== 9-HETE ==

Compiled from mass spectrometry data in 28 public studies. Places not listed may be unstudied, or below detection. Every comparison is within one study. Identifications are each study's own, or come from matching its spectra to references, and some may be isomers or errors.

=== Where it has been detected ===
blood plasma (Homo sapiens)  8 studies
blood serum (Mus musculus)  3 studies
feces (Homo sapiens)  2 studies
blood plasma (Mus musculus)  2 studies
blood plasma (Rattus norvegicus)  2 studies
corpus luteum (Bos taurus)  1 study
umbilical cord blood plasma (Homo sapiens)  1 study
liver (Homo sapiens)  1 study
colon mucosa (Homo sapiens)  1 study
bronchoalveolar lavage fluid (Macaca mulatta)  1 study
left lung (Macaca mulatta)  1 study
right lung (Macaca mulatta)  1 study
trachea (Macaca mulatta)  1 study
adipose tissue (Mus musculus)  1 study
cecal contents (Mus musculus)  1 study
lung (Mus musculus)  1 study
liver (Mus musculus)  1 study
spleen (Mus musculus)  1 study
blood plasma (Ovis aries)  1 study
adipose tissue (Ovis aries)  1 study
colon (Rattus norvegicus)  1 study
heart (Rattus norvegicus)  1 study
kidney (Rattus norvegicus)  1 study
lung (Rattus norvegicus)  1 study
brown adipose tissue (Rattus norvegicus)  1 study
white adipose tissue (Rattus norvegicus)  1 study
feces (microbial community with Homo sapiens)  1 study

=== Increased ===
blood plasma of male C57BL/6N mice fed for 24 weeks | coconut oil high-fat diet vs chow diet | 2.8-fold (n=4)
cecal contents of C57BL/6J mice | high-fat diet (placebo water) vs chow diet | 2.7-fold (n=3)

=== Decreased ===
blood plasma of male F344 Pirc rats | EPA-FFA vs control diet | 2.5-fold (n=7)
blood plasma of male F344 Pirc rats | high-dose TP-252 vs control diet | 3.3-fold (n=7)
blood plasma of male F344 Pirc rats | high-dose TP-252 plus naproxen vs control diet | 4.6-fold (n=7)
plasma of postmenopausal women | depression symptoms vs no depression symptoms, in postmenopausal women | 2-fold (n=31)
cecal contents of C57BL/6J mice | metronidazole vs placebo, both on high-fat diet | 4.4-fold (n=4)
tumor-adjacent normal colon of male F344 Pirc rats | EPA-FFA vs control diet | 4.9-fold (n=7)
tumor-adjacent normal colon of male F344 Pirc rats | low-dose TP-252 vs control diet | 3-fold (n=7)
tumor-adjacent normal colon of male F344 Pirc rats | high-dose TP-252 vs control diet | 2.4-fold (n=7)
tumor-adjacent normal colon of male F344 Pirc rats | high-dose TP-252 plus naproxen vs control diet | 4-fold (n=7)
feces of infants and young children | age 24 months vs birth | 7.7-fold (n=40)